Title: hbbe2, Embryonic globin beta e2, Danio rerio

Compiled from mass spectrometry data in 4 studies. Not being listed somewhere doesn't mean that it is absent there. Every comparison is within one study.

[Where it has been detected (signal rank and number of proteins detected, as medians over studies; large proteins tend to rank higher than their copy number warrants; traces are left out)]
* larval trunk [#910 of 5700 (1 study)]
* larva [#1100 of 6000 (1 study)]
* embryo [#1200 of 4600 (2 studies, 340 to 2100)]